**ENSRNOG00000062762, Ig-like domain-containing protein, Rattus norvegicus**

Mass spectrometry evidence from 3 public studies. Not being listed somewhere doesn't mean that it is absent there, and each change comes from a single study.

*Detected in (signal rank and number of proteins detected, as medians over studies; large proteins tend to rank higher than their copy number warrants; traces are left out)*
• blood plasma [rank 93 of 230 (1 study)]
• skeletal muscle [rank 1000 of 3400 (1 study)]
• lung [rank 2300 of 5100 (1 study)]
• kidney [rank 2800 of 5100 (1 study)]
• testis [rank 3500 of 5600 (1 study)]

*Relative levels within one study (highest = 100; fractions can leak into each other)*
• skeletal muscle 100, lung 18, kidney 13, testis 9

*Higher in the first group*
• lung tissue of rats; 6 h after oleic acid vs before treatment: 7x (n=3)

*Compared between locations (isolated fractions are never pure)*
• Rattus norvegicus; leg muscle vs kidney: 8.4x higher (n=4)